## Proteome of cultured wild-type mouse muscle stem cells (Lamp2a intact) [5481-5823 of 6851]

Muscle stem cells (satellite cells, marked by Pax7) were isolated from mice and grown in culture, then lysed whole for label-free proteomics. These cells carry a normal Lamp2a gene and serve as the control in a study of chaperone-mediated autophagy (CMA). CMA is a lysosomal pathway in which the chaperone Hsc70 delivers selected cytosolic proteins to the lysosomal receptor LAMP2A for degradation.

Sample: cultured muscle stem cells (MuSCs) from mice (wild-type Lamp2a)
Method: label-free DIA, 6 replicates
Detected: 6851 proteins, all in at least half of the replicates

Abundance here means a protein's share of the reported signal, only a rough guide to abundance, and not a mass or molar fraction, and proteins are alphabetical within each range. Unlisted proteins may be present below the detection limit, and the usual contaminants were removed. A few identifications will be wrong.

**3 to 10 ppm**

| gene | name |
| --- | --- |
| Abcb10 | ATP-binding cassette sub-family B member 10, mitochondrial |
| Abhd11 | sn-1-specific diacylglycerol lipase ABHD11 |
| Abhd5 | 1-acylglycerol-3-phosphate O-acyltransferase ABHD5 |
| Abl2 | Tyrosine-protein kinase ABL2 |
| Acbd6 | Acyl-CoA-binding domain-containing protein 6 |
| Acot11 | Acyl-coenzyme A thioesterase 11 |
| Acss2 | Acetyl-coenzyme A synthetase, cytoplasmic |
| Adar | Double-stranded RNA-specific adenosine deaminase |
| Adat1 | tRNA-specific adenosine deaminase 1 |
| Adck1 | AarF domain-containing protein kinase 1 |
| Aff4 | AF4/FMR2 family member 4 |
| Agap1 | Arf-GAP with GTPase, ANK repeat and PH domain-containing protein 1 |
| Agpat4 | 1-acyl-sn-glycerol-3-phosphate acyltransferase delta |
| Ajuba | LIM domain-containing protein ajuba |
| Akap10 | A-kinase anchor protein 10, mitochondrial |
| Akt3 | RAC-gamma serine/threonine-protein kinase |
| Anapc16 | Anaphase-promoting complex subunit 16 |
| Ankrd44 | Serine/threonine-protein phosphatase 6 regulatory ankyrin repeat subunit B |
| Ap4b1 | AP-4 complex subunit beta-1 |
| Apba3 | Amyloid-beta A4 precursor protein-binding family A member 3 |
| Arhgap21 | Rho GTPase-activating protein 21 |
| Arhgef18 | Rho guanine nucleotide exchange factor 18 |
| Arid4a | AT-rich interactive domain-containing protein 4A |
| Arid4b | AT-rich interactive domain-containing protein 4B |
| Arl6ip1 | ADP-ribosylation factor-like protein 6-interacting protein 1 |
| Armh3 | Armadillo-like helical domain-containing protein 3 |
| Arpp21 | cAMP-regulated phosphoprotein 21 |
| Asb6 | Ankyrin repeat and SOCS box protein 6 |
| Aspm | Abnormal spindle-like microcephaly-associated protein homolog |
| Atf7 | Cyclic AMP-dependent transcription factor ATF-7 |
| Atg2b | Autophagy-related protein 2 homolog B |
| Atp7a | Copper-transporting ATPase 1 |
| Atxn1 | Ataxin-1 |
| Auh | Methylglutaconyl-CoA hydratase, mitochondrial |
| B3galt6 | Beta-1,3-galactosyltransferase 6 |
| B4gat1 | Beta-1,4-glucuronyltransferase 1 |
| Bckdhb | 2-oxoisovalerate dehydrogenase subunit beta, mitochondrial |
| Bcor | BCL-6 corepressor |
| Brat1 | Integrator complex assembly factor BRAT1 |
| Brca1 | Breast cancer type 1 susceptibility protein homolog |
| Capn5 | Calpain-5 |
| Casp9 | Caspase-9 |
| Cav1 | Caveolin-1 |
| Cbll1 | E3 ubiquitin-protein ligase Hakai |
| Ccdc59 | Thyroid transcription factor 1-associated protein 26 |
| Ccnl2 | Cyclin-L2 |
| Cebpb | CCAAT/enhancer-binding protein beta |
| Cenph | Centromere protein H |
| Cenpq | Centromere protein Q |
| Cep43 | Centrosomal protein 43 |
| Cep76 | Centrosomal protein of 76 kDa |
| Chek2 | Serine/threonine-protein kinase Chk2 |
| Chpf | Chondroitin sulfate synthase 2 |
| Clasrp | CLK4-associating serine/arginine rich protein |
| Clspn | Claspin |
| Cmtr2 | Cap-specific mRNA (nucleoside-2'-O-)-methyltransferase 2 |
| Coa7 | Cytochrome c oxidase assembly factor 7 |
| Cop1 | E3 ubiquitin-protein ligase COP1 |
| Coro2b | Coronin-2B |
| Cox20 | Cytochrome c oxidase assembly protein COX20, mitochondrial |
| Cpeb4 | Cytoplasmic polyadenylation element-binding protein 4 |
| Cwf19l2 | CWF19-like protein 2 |
| Cyb5r4 | Cytochrome b5 reductase 4 |
| Dagla | Diacylglycerol lipase-alpha |
| Dcp2 | m7GpppN-mRNA hydrolase |
| Ddx28 | Probable ATP-dependent RNA helicase DDX28 |
| Dgkz | Diacylglycerol kinase zeta |
| Dhx34 | Probable ATP-dependent RNA helicase DHX34 |
| Dip2b | Disco-interacting protein 2 homolog B |
| Dlg5 | Disks large homolog 5 |
| Dmwd | Dystrophia myotonica WD repeat-containing protein |
| Dnaaf2 | Protein kintoun |
| Dnaaf9 | Dynein axonemal assembly factor 9 |
| Dop1a | Protein DOP1A |
| Dtnb/Dtna | Dystrobrevin beta |
| Dus2 | tRNA-dihydrouridine(20) synthase [NAD(P)+]-like |
| Dusp12 | Dual specificity protein phosphatase 12 |
| Ears2 | Nondiscriminating glutamyl-tRNA synthetase EARS2, mitochondrial |
| Ece1 | Endothelin-converting enzyme 1 |
| Eef1akmt2 | EEF1A lysine methyltransferase 2 |
| Eef2k | Eukaryotic elongation factor 2 kinase |
| Efr3a | Protein EFR3 homolog A |
| Eif2ak4 | eIF-2-alpha kinase GCN2 |
| Enpp5 | Ectonucleotide pyrophosphatase/phosphodiesterase family member 5 |
| ENSEMBL:ENSBTAP00000013050 |  |
| ENSEMBL:ENSBTAP00000031360 |  |
| Eps8 | Epidermal growth factor receptor kinase substrate 8 |
| Ercc1 | DNA excision repair protein ERCC-1 |
| Errfi1 | ERBB receptor feedback inhibitor 1 |
| Exog | Nuclease EXOG, mitochondrial |
| Eya2 | Protein phosphatase EYA2 |
| F13a1 | Coagulation factor XIII A chain |
| F8 | Coagulation factor VIII |
| Fabp7 | Fatty acid-binding protein, brain |
| Fam110a | Protein FAM110A |
| Fam118a | Protein FAM118A |
| Fam136a | Protein FAM136A |
| Fam168a | Protein FAM168A |
| Fam20b | Glycosaminoglycan xylosylkinase |
| Fam3c | Protein FAM3C |
| Fam76b | Protein FAM76B |
| Fbxl20 | F-box/LRR-repeat protein 20 |
| Fbxo11 | F-box only protein 11 |
| Fdx2 | Ferredoxin-2, mitochondrial |
| Fem1aa | Protein fem-1 homolog A-A |
| Fgd1 | FYVE, RhoGEF and PH domain-containing protein 1 |
| Fggy | FGGY carbohydrate kinase domain-containing protein |
| Flrt2 | Leucine-rich repeat transmembrane protein FLRT2 |
| Fmod | Fibromodulin |
| Foxj3 | Forkhead box protein J3 |
| Foxred1 | FAD-dependent oxidoreductase domain-containing protein 1 |
| Fxn | Frataxin, mitochondrial |
| Fzd7 | Frizzled-7 |
| G6pc3 | Glucose-6-phosphatase 3 |
| Gabbr1 | Gamma-aminobutyric acid type B receptor subunit 1 |
| Gen1 | Flap endonuclease GEN homolog 1 |
| Ggnbp2 | Gametogenetin-binding protein 2 |
| Ggps1 | Geranylgeranyl pyrophosphate synthase |
| Gins1 | DNA replication complex GINS protein PSF1 |
| Gk | Glycerol kinase |
| Gkap1 | G kinase-anchoring protein 1 |
| Gli3 | Transcriptional activator GLI3 |
| Glul | Glutamine synthetase |
| Gmeb1 | Glucocorticoid modulatory element-binding protein 1 |
| Golph3 | Golgi phosphoprotein 3 |
| Golph3l | Golgi phosphoprotein 3-like |
| Gorab | RAB6-interacting golgin |
| Gprc5c | G-protein coupled receptor family C group 5 member C |
| Gpx3 | Glutathione peroxidase 3 |
| Gtf2h4 | General transcription factor IIH subunit 4 |
| Gtf3c6 | General transcription factor 3C polypeptide 6 |
| Gtpbp10 | GTP-binding protein 10 |
| Hdac5 | Histone deacetylase 5 |
| Hdac7 | Histone deacetylase 7 |
| Hddc2 | 5'-deoxynucleotidase HDDC2 |
| Hdgfl3 | Hepatoma-derived growth factor-related protein 3 |
| Hipk2 | Homeodomain-interacting protein kinase 2 |
| Hook2 | Protein Hook homolog 2 |
| Hoxa5 | Homeobox protein Hox-A5 |
| Iba57 | Iron-sulfur cluster assembly factor IBA57, mitochondrial |
| Ift56 | Intraflagellar transport protein 56 |
| Igf2bp1 | Insulin-like growth factor 2 mRNA-binding protein 1 |
| Ing2 | Inhibitor of growth protein 2 |
| Ino80 | Chromatin-remodeling ATPase INO80 |
| Itgb1bp1 | Integrin beta-1-binding protein 1 |
| Itgb5 | Integrin beta-5 |
| Itpk1 | Inositol-tetrakisphosphate 1-kinase |
| Kansl3 | KAT8 regulatory NSL complex subunit 3 |
| Kat5 | Histone acetyltransferase KAT5 |
| Kdm2b | Lysine-specific demethylase 2B |
| Kdm6a | Lysine-specific demethylase 6A |
| Kiaa2013 | Uncharacterized protein KIAA2013 |
| Klhl21 | Kelch-like protein 21 |
| Klhl30 | Kelch-like protein 30 |
| Klhl42 | Kelch-like protein 42 |
| Kmt2b | Histone-lysine N-methyltransferase 2B |
| Lamb2 | Laminin subunit beta-2 |
| Laptm4a | Lysosomal-associated transmembrane protein 4A |
| Lin37 | Protein lin-37 homolog |
| Lmbrd2 | G-protein coupled receptor-associated protein LMBRD2 |
| Lyn | Tyrosine-protein kinase Lyn |
| Macir | Macrophage immunometabolism regulator |
| Mast4 | Microtubule-associated serine/threonine-protein kinase 4 |
| Mb21d2 | Nucleotidyltransferase MB21D2 |
| Mboat2 | Membrane-bound glycerophospholipid O-acyltransferase 2 |
| Med10 | Mediator of RNA polymerase II transcription subunit 10 |
| Med18 | Mediator of RNA polymerase II transcription subunit 18 |
| Med6 | Mediator of RNA polymerase II transcription subunit 6 |
| Mettl4 | N(6)-adenine-specific methyltransferase METTL4 |
| Mex3c | RNA-binding E3 ubiquitin-protein ligase MEX3C |
| Mgrn1 | E3 ubiquitin-protein ligase MGRN1 |
| Mgst3 | Glutathione S-transferase 3, mitochondrial |
| Mid1 | E3 ubiquitin-protein ligase Midline-1 |
| Mis12 | Protein MIS12 homolog |
| Mllt3 | Protein AF-9 |
| Mmgt1 | ER membrane protein complex subunit 5 |
| Mphosph8 | M-phase phosphoprotein 8 |
| Mrnip | MRN complex-interacting protein |
| Mrpl33 | Large ribosomal subunit protein bL33m |
| Mrps2 | Small ribosomal subunit protein uS2m |
| Msantd4 | Myb/SANT-like DNA-binding domain-containing protein 4 |
| Mtf2 | Metal-response element-binding transcription factor 2 |
| Mtss1 | Protein MTSS 1 |
| Mttp | Microsomal triglyceride transfer protein large subunit |
| Mvb12b | Multivesicular body subunit 12B |
| Myorg | Myogenesis-regulating glycosidase |
| Naa38 | N-alpha-acetyltransferase 38, NatC auxiliary subunit |
| Nanp | N-acylneuraminate-9-phosphatase |
| Nat2 | Arylamine N-acetyltransferase 2 |
| Ncs1 | Neuronal calcium sensor 1 |
| Ndufaf4 | NADH dehydrogenase [ubiquinone] 1 alpha subcomplex assembly factor 4 |
| Ndufb4 | NADH dehydrogenase [ubiquinone] 1 beta subcomplex subunit 4 |
| Nectin2 | Nectin-2 |
| Nfatc2ip | NFATC2-interacting protein |
| Nfrkb | Nuclear factor related to kappa-B-binding protein |
| Nr3c1 | Glucocorticoid receptor |
| Nsd1 | Histone-lysine N-methyltransferase, H3 lysine-36 specific |
| Nsrp1 | Nuclear speckle splicing regulatory protein 1 |
| Nsun4 | 5-cytosine rRNA methyltransferase NSUN4 |
| Nucb2 | Nucleobindin-2 |
| Nufip1 | FMR1-interacting protein NUFIP1 |
| Ofd1 | Centriole and centriolar satellite protein OFD1 |
| Olfm1 | Noelin |
| Osbpl6 | Oxysterol-binding protein-related protein 6 |
| Oscp1 | Protein OSCP1 |
| Otulin | Ubiquitin thioesterase otulin |
| Oxsm | 3-oxoacyl-[acyl-carrier-protein] synthase, mitochondrial |
| Paat | ATPase PAAT |
| Pacc1 | Proton-activated chloride channel |
| Paox | Peroxisomal N(1)-acetyl-spermine/spermidine oxidase |
| Parl | Presenilin-associated rhomboid-like protein, mitochondrial |
| Parm1 | Prostate androgen-regulated mucin-like protein 1 homolog |
| Pars2 | Probable proline--tRNA ligase, mitochondrial |
| Patz1 | POZ (BTB) and AT hook-containing zinc finger 1 |
| Pcnx3 | Pecanex-like protein 3 |
| Pex1 | Peroxisomal ATPase PEX1 |
| Phospho1 | Phosphoethanolamine/phosphocholine phosphatase |
| Pi4ka | Phosphatidylinositol 4-kinase alpha |
| Pias1 | E3 SUMO-protein ligase PIAS1 |
| Pigq | Phosphatidylinositol N-acetylglucosaminyltransferase subunit Q |
| Pimreg | Protein PIMREG |
| Pip4k2a | Phosphatidylinositol 5-phosphate 4-kinase type-2 alpha |
| Pknox2 | Homeobox protein PKNOX2 |
| Plaat3 | Phospholipase A and acyltransferase 3 |
| Plekhh2 | Pleckstrin homology domain-containing family H member 2 |
| Plscr1 | Phospholipid scramblase 1 |
| Plxdc2 | Plexin domain-containing protein 2 |
| Polr2j | DNA-directed RNA polymerase II subunit RPB11 |
| Polr2l | DNA-directed RNA polymerases I, II, and III subunit RPABC5 |
| Pomgnt2 | Protein O-linked-mannose beta-1,4-N-acetylglucosaminyltransferase 2 |
| Pphln1 | Periphilin-1 |
| Ppp1r37 | Protein phosphatase 1 regulatory subunit 37 |
| Prkce | Protein kinase C epsilon type |
| Prkg1 | cGMP-dependent protein kinase 1 |
| Psen1 | Presenilin-1 |
| Psmc3ip | Homologous-pairing protein 2 homolog |
| Pter | N-acetyltaurine hydrolase |
| Pts | 6-pyruvoyl tetrahydrobiopterin synthase |
| Q5EBG8 | Uncharacterized protein C1orf50 homolog |
| R3hcc1 | R3H and coiled-coil domain-containing protein 1 |
| R3hdm4 | R3H domain-containing protein 4 |
| Rab13 | Ras-related protein Rab-13 |
| Rab4b | Ras-related protein Rab-4B |
| Rc3h1 | Roquin-1 |
| Rdh14 | Retinol dehydrogenase 14 |
| Reep5 | Receptor expression-enhancing protein 5 |
| Rel | Proto-oncogene c-Rel |
| Rhob | Rho-related GTP-binding protein RhoB |
| Ric1 | Guanine nucleotide exchange factor subunit RIC1 |
| Rmdn1 | Regulator of microtubule dynamics protein 1 |
| Rnf11 | RING finger protein 11 |
| Rnf121 | E3 ubiquitin ligase Rnf121 |
| Rpgrip1l | Protein fantom |
| Rpia | Ribose-5-phosphate isomerase |
| Rpusd2 | Pseudouridylate synthase RPUSD2 |
| Rsbn1 | Lysine-specific demethylase 9 |
| Rufy3 | Protein RUFY3 |
| Rxrb | Retinoic acid receptor RXR-beta |
| Samtor | S-adenosylmethionine sensor upstream of mTORC1 |
| Sardh | Sarcosine dehydrogenase, mitochondrial |
| Sbno2 | Protein strawberry notch homolog 2 |
| Scoc | Short coiled-coil protein |
| Sec14l1 | SEC14-like protein 1 |
| Serpine2 | Glia-derived nexin |
| Setx | Probable helicase senataxin |
| Siae | Sialate O-acetylesterase |
| Sik1 | Serine/threonine-protein kinase SIK1 |
| Slc25a22 | Mitochondrial glutamate carrier 1 |
| Slc39a10 | Zinc transporter ZIP10 |
| Slc66a3 | Solute carrier family 66 member 3 |
| Smarca2 | SWI/SNF-related matrix-associated actin-dependent regulator of chromatin subfamily A member 2 |
| Smo | Protein smoothened |
| Smyd3 | Histone-lysine N-methyltransferase SMYD3 |
| Snx16 | Sorting nexin-16 |
| Snx24 | Sorting nexin-24 |
| Sp2 | Transcription factor Sp2 |
| Sphk2 | Sphingosine kinase 2 |
| Spice1 | Spindle and centriole-associated protein 1 |
| Spty2d1 | Protein SPT2 homolog |
| Srfbp1 | Serum response factor-binding protein 1 |
| Stau2 | Double-stranded RNA-binding protein Staufen homolog 2 |
| Steap2 | Metalloreductase STEAP2 |
| Stk11 | Serine/threonine-protein kinase STK11 |
| Supt20h | Transcription factor SPT20 homolog |
| Supt7l | STAGA complex 65 subunit gamma |
| Tada1 | Transcriptional adapter 1 |
| Taf5 | Transcription initiation factor TFIID subunit 5 |
| Tanc2 | Protein TANC2 |
| Taok2 | Serine/threonine-protein kinase TAO2 |
| Tasor2 | Protein TASOR 2 |
| Tbc1d13 | TBC1 domain family member 13 |
| Tbc1d23 | TBC1 domain family member 23 |
| Tcf20 | Transcription factor 20 |
| Them6 | Protein THEM6 |
| Tmem160 | Transmembrane protein 160 |
| Tmem63a | Mechanosensitive cation channel TMEM63A |
| Tmem87b | Transmembrane protein 87B |
| Tob1 | Protein Tob1 |
| Tom1l1 | TOM1-like protein 1 |
| Tonsl | Tonsoku-like protein |
| Tor2a | Torsin-2A |
| Tp53 | Cellular tumor antigen p53 |
| Trappc1 | Trafficking protein particle complex subunit 1 |
| Triobp | TRIO and F-actin-binding protein |
| Trmt11 | tRNA (guanine(10)-N(2))-methyltransferase TRMT11 |
| Trmt44 | Probable tRNA (uracil-O(2)-)-methyltransferase |
| Trpc4ap | Short transient receptor potential channel 4-associated protein |
| Trub1 | Pseudouridylate synthase TRUB1 |
| Ttc21b | Tetratricopeptide repeat protein 21B |
| Ttf1 | Transcription termination factor 1 |
| Tusc3 | Dolichyl-diphosphooligosaccharide--protein glycosyltransferase subunit TUSC3 |
| Ube2j2 | Ubiquitin-conjugating enzyme E2 J2 |
| Ube2t | Ubiquitin-conjugating enzyme E2 T |
| Ubn2 | Ubinuclein-2 |
| Ulk1 | Serine/threonine-protein kinase ULK1 |
| Use1 | Vesicle transport protein USE1 |
| Uvrag | UV radiation resistance-associated protein |
| Vamp4 | Vesicle-associated membrane protein 4 |
| Vars2 | Valine--tRNA ligase, mitochondrial |
| Vhl | von Hippel-Lindau disease tumor suppressor |
| Vma22 | Vacuolar ATPase assembly protein VMA22 |
| Vps37c | Vacuolar protein sorting-associated protein 37C |
| Wasf1 | Actin-binding protein WASF1 |
| Wdr24 | GATOR2 complex protein WDR24 |
| Wdr76 | WD repeat-containing protein 76 |
| Wdr90 | WD repeat-containing protein 90 |
| Wdsub1 | WD repeat, SAM and U-box domain-containing protein 1 |
| Wdtc1 | WD and tetratricopeptide repeats protein 1 |
| Yif1a | Protein YIF1A |
| Zbtb33 | Transcriptional regulator Kaiso |
| Zc3h8 | Zinc finger CCCH domain-containing protein 8 |
| Zcchc17 | Zinc finger CCHC domain-containing protein 17 |
| Zcrb1 | Zinc finger CCHC-type and RNA-binding motif-containing protein 1 |
| Zdhhc17 | Palmitoyltransferase ZDHHC17 |
| Zeb1 | Zinc finger E-box-binding homeobox 1 |
| Zfand3 | AN1-type zinc finger protein 3 |
| Zhx3 | Zinc fingers and homeoboxes protein 3 |
| Zkscan1 | Zinc finger protein with KRAB and SCAN domains 1 |
| Znf280d | Zinc finger protein 280D |
| Znf318 | Zinc finger protein 318 |
| Znf48 | Zinc finger protein 48 |
| Znf768 | Zinc finger protein 768 |
| Znf771 | Zinc finger protein 771 |